== Thr-Val-Lys ==

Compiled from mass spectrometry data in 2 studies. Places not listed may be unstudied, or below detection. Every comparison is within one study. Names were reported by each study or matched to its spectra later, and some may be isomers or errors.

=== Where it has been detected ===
* cecal contents (Mus musculus)	1 study
* cecal contents (Mus musculus with Eggerthella lenta)	1 study
* large intestine contents (Mus musculus)	1 study
* large intestine contents (Mus musculus with Eggerthella lenta)	1 study
* small intestine contents (Mus musculus)	1 study
* small intestine contents (Mus musculus with Eggerthella lenta)	1 study
* small intestine lumen (microbial community with Homo sapiens)	1 study
* stool (microbial community with Homo sapiens)	1 study